**Homo sapiens Glypican-2 (GPC2)**

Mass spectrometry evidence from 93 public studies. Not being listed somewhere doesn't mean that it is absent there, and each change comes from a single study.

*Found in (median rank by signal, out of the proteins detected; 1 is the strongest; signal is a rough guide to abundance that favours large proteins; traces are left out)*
• iPSC-derived neurons — no. 480 of 6900 (5 studies, 390 to 1900)
• induced neurons — no. 640 of 6700 (4 studies, 120 to 1300)
• striatum — no. 230 of 840 (1 study)
• subplate — no. 240 of 830 (1 study)
• iPSC-derived cortical neurons — no. 740 of 5500 (2 studies, 460 to 1000)
• pluripotent stem cell-derived neurons — no. 660 of 4100 (1 study)
• dorsal subventricular zone — no. 310 of 770 (1 study)
• lateral ganglionic eminence — no. 320 of 770 (1 study)
• iPSC-derived dopaminergic neurons — no. 1100 of 8800 (1 study)
• iPSC-derived neural cells — no. 1100 of 8300 (1 study)
• cerebellar white matter — no. 390 of 890 (1 study)
• medulloblastoma tumor — no. 1200 of 8300 (1 study)
• MAST109 cells — no. 1300 of 8700 (1 study)
• cerebellar cortex — no. 400 of 790 (1 study)
• frontal lobe — no. 880 of 3000 (1 study)
• medial ganglionic eminence — no. 450 of 760 (1 study)
• midbrain organoids — no. 1100 of 4400 (2 studies, 340 to 1900)
• skeletal muscle organoids — no. 570 of 920 (1 study)
• cortical organoids — no. 1300 of 4800 (5 studies, 760 to 2900)
• telencephalic organoids — no. 1600 of 5900 (1 study)
• KCNR cells — no. 1900 of 8700 (1 study)
• Mast97 cells — no. 2000 of 8700 (1 study)
• medulloblastoma — no. 1900 of 7700 (2 studies, 1200 to 2600)
• cerebral organoids — no. 1800 of 6500 (6 studies, 1100 to 3800)
• brainstem organoids — no. 1200 of 3000 (1 study)
• sperm — no. 1500 of 3800 (4 studies, 1300 to 2500)
• IMR-32 cells — no. 1400 of 3200 (1 study)
• iPSC-derived midbrain dopaminergic neurons — no. 2000 of 6800 (2 studies, 1500 to 2500)
• brain organoids (Homo sapiens with Oropouche virus) — no. 1800 of 5200 (1 study)
• cortical neurons — no. 1200 of 2200 (1 study)
• iPSC-derived midbrain progenitor cells — no. 2200 of 6700 (1 study)
• D283 Med cells — no. 3000 of 9600 (1 study)
• SH-SY5Y cells — no. 2800 of 7500 (10 studies, middle half 2200 to 3600)
• neural stem cell spheroids — no. 1700 of 2600 (1 study)
• diffuse intrinsic pontine glioma cells — no. 1800 of 2600 (1 study)
• 2-cell embryo — no. 3200 of 6100 (1 study)
• iPSC-derived cardiomyocytes — no. 3900 of 8500 (2 studies, 3800 to 3900)
• iPSC-derived cardiac cells — no. 3500 of 6800 (1 study)
• NBL-S cells — no. 2700 of 3900 (1 study)
• iPSC-derived neuronal cells — no. 4000 of 7600 (1 study)
• trophectoderm-like cells — no. 4300 of 8600 (1 study)
• ovarian tumor — no. 4500 of 8900 (1 study)
• lentoid bodies — no. 4500 of 8700 (1 study)
• embryoid bodies — no. 4800 of 9500 (1 study)
• neural stem cells — no. 4500 of 8400 (2 studies, 4100 to 5000)
• neurons — no. 4000 of 5800 (1 study)
• NCI-H660 cells — no. 5400 of 9500 (1 study)
• induced pluripotent stem cells — no. 4900 of 7900 (6 studies, 3300 to 5400)
• COR-L24 cells — no. 5200 of 8500 (1 study)
• embryonic stem cells — no. 5400 of 9000 (3 studies, 4300 to 5800)

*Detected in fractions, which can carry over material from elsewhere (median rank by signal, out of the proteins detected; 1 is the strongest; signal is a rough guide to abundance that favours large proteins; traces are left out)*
• cerebral organoids, extracellular vesicles — no. 7 of 1300 (1 study)
• NB-EBC1 cells, plasma membrane — no. 320 of 5000 (1 study)
• iPSC-derived cortical neurons, insoluble fraction — no. 330 of 3200 (1 study)
• IMR-5 cells, plasma membrane — no. 530 of 4500 (1 study)
• neuroblastoma xenograft, plasma membrane — no. 530 of 4300 (1 study)
• SH-SY5Y cells, plasma membrane — no. 560 of 4600 (1 study)
• SH-SY5Y cells, cell surface — no. 400 of 2300 (1 study)
• fetal cortex cerebroids, insoluble extracellular matrix fraction — no. 450 of 2500 (1 study)
• iPSC-derived cardiomyocytes, culture medium — no. 430 of 1500 (1 study)
• NLF cells, plasma membrane — no. 720 of 4300 (1 study)
• iPSC-derived motor neurons, synaptosomes — no. 740 of 3300 (1 study)
• REH cells, cell surface — no. 640 of 2300 (1 study)
• NGP cells, plasma membrane — no. 1300 of 5500 (1 study)
• NBL-S cells, plasma membrane — no. 1400 of 4800 (1 study)

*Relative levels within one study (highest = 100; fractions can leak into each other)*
• cortical neurons 100, induced pluripotent stem cells 40, neural progenitor cells 19
• REH cells cell surface 100, RS4;11 cells cell surface 21, TOM-1 cells cell surface 11
• 697 cells 100, HPB-ALL cells 82, Kasumi-2 cells 68, PEER cells 57, down to COG-LL-394h cells 9
• subplate 100, striatum 98, cerebellar white matter 74, dorsal subventricular zone 72, down to cerebral cortex 40
• NCI-H1437 cells culture medium 100, NCI-H23 cells culture medium 19, NCI-H1975 cells culture medium 19
• fractions of neural stem cells: nucleus 100, whole 45, cytosol 41

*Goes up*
• cortical neurons differentiated from human induced pluripotent stem cells vs neural progenitor cells differentiated from human induced pluripotent stem cells | neurons vs neural progenitor cells | 5-fold (n=6)
• 10-week cortical organoids differentiated from human induced pluripotent stem cells vs human induced pluripotent stem cells (UCLiOO017-A-1 line) | cortical organoids (IDMA medium) vs undifferentiated iPSCs | 14-fold (n=3)
• 10-week cortical organoids differentiated from human induced pluripotent stem cells vs human induced pluripotent stem cells (UCLiOO017-A-1 line) | cortical organoids (BrainPhys medium) vs undifferentiated iPSCs | 23-fold (n=3)
• human neural stem cells differentiated in culture for 14 days vs human neural stem cells in culture | 14 days of differentiation (PBS) vs undifferentiated | 11-fold (n=3)
• human HEK293T cells | chronic heat stress 39 °C for 4 days vs 37 °C, wild type | 1.8-fold (n=3)
• human hiPSC-derived Ngn2-induced neurons vs human hiPSCs | Ngn2-induced neurons (18 days) vs hiPSCs | 43-fold (n=2)
• H9 human embryonic stem cells differentiating into induced neurons by NGN2 induction | day 2 vs day 0 of neuronal differentiation | 1.5-fold (n=2)
• H9 human embryonic stem cells differentiating into induced neurons by NGN2 induction | day 4 vs day 0 of neuronal differentiation | 1.8-fold (n=2)
• H9 human embryonic stem cells differentiating into induced neurons by NGN2 induction | day 6 vs day 0 of neuronal differentiation | 2.9-fold (n=2)
• H9 human embryonic stem cells differentiating into induced neurons by NGN2 induction | day 8 vs day 0 of neuronal differentiation | 6.1-fold (n=2); this study has 3 more such comparisons
• human iPSC-derived NGN2-induced glial-free excitatory neurons (igNeurons) differentiated from iPSCs | 9 days of differentiation vs undifferentiated iPSCs | 120-fold (n=3)
• human iPSC-derived NGN2-induced glial-free excitatory neurons (igNeurons) differentiated from iPSCs | day 40 neurons vs undifferentiated iPSCs | 70-fold (n=3)
• human iPSC-derived cells carrying doxycycline-inducible NGN2, cultured feeder-free | day 7 of neuronal induction vs undifferentiated iPSCs | 16-fold (n=3)
• human iPSC-derived cells carrying doxycycline-inducible NGN2, cultured feeder-free | day 14 of neuronal induction vs undifferentiated iPSCs | 29-fold (n=3)
• human induced pluripotent stem cells 201B7 vs human dermal fibroblasts HDF1388 in culture | iPSC 201B7 vs parental dermal fibroblasts | quantified only in iPSC (n=3)
• human KOLF2.1J iPSCs differentiated into neurons in culture | day 3 of neuronal differentiation vs undifferentiated iPSCs | 7-fold (n=5)
• human KOLF2.1J iPSCs differentiated into neurons in culture | day 7 of neuronal differentiation vs undifferentiated iPSCs | 65-fold (n=5)
• human KOLF2.1J iPSCs differentiated into neurons in culture | day 10 of neuronal differentiation vs undifferentiated iPSCs | 46-fold (n=5)
• human KOLF2.1J iPSCs differentiated into neurons in culture | day 14 of neuronal differentiation vs undifferentiated iPSCs | 46-fold (n=5); this study has 2 more such comparisons
• human NGN3-inducible iPSC-derived neurons (NGN3m line) differentiated in culture | day 5 vs day 0 of doxycycline-induced NGN3 differentiation | quantified only in Day 5 (n=3)
• human Ff-I01 iPSCs differentiated into hepatocyte-like cells in 2D culture | day 4 of differentiation vs day 0 iPSCs | 1.9-fold (n=2)
• human Ff-I01 iPSCs differentiated into hepatocyte-like cells in 2D culture | day 7 of differentiation vs day 0 iPSCs | 2.1-fold (n=3)
• human Ff-I01 iPSCs differentiated into hepatocyte-like cells in 2D culture | day 9 of differentiation vs day 0 iPSCs | 2.4-fold (n=3)
• human LUHMES cells differentiated towards neurons in culture | day 15 of differentiation vs day 0, wild type | 48-fold (n=3)
• human iPSC-derived patterned motor neurons | differentiation time point 10 vs time point 1 | 5.8-fold (n=2)
• 3D neural stem cell spheroids derived from human SBAD2 iPSCs by neural induction vs human SBAD2 induced pluripotent stem cells | day 21 neural stem cells vs day 0 iPSCs | quantified only in D21 control (n=5)
• human OCI-Ly8 diffuse large B cell lymphoma cells | EZH2 inhibitor vs DMSO | 1.7-fold (n=4)
• human OCI-Ly8 diffuse large B cell lymphoma cells | DOT1L inhibitor plus EZH2 inhibitor vs DMSO | 1.9-fold (n=4)
• human ReNcell neural stem cells differentiated into neurons | day 3 vs day 0 of neuronal induction, 2D culture | 2.3-fold (n=2)
• human ReNcell neural stem cells differentiated into neurons | day 8 vs day 0 of neuronal induction, 2D culture | 2-fold (n=2)
• human ReNcell neural stem cells differentiated into neurons | day 18 vs day 0 of neuronal induction, 2D culture | 1.7-fold (n=2)
• human SH-SY5Y neuroblastoma cells | differentiated vs undifferentiated, wild type | 4.3-fold (n=3)
• human SH-SY5Y neuroblastoma cells | retinoic acid in 10% FBS for 6 days vs undifferentiated | 2-fold (n=3)
• human SH-SY5Y neuroblastoma cells | retinoic acid in 3% FBS for 6 days vs undifferentiated | 2.1-fold (n=3)

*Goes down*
• brain organoids derived from human induced pluripotent stem cells | prototypic OROV BeAn infection vs mock | 1.6-fold (n=3)
• cerebral organoids (35-40 days in vitro) differentiated from human induced pluripotent stem cells | schizophrenia patient-derived vs healthy control-derived | 1.6-fold (n=8)
• human JMSU1 bladder cancer cells | erdafitinib-resistant vs parental | 1.8-fold (n=3)
• primary human myotubes differentiated in culture from skeletal muscle myoblasts in serum-free medium | IGF1 supplementation vs none, day 8 of differentiation | 3.5-fold (n=4)
• primary human myotubes differentiated in culture from skeletal muscle myoblasts in serum-free medium | IGF1 supplementation vs none, day 9 of differentiation | 3.4-fold (n=4)
• human WERI-RB1 retinoblastoma cells | etoposide-resistant WERI-ETOR vs parental WERI-RB1 | 5.1-fold (n=5)

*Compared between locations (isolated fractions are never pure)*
• human neural stem cells | nucleus vs whole cell input | 2.2-fold higher (n=4)
• human neural stem cells | nucleus vs cytosol | 2.4-fold higher (n=4)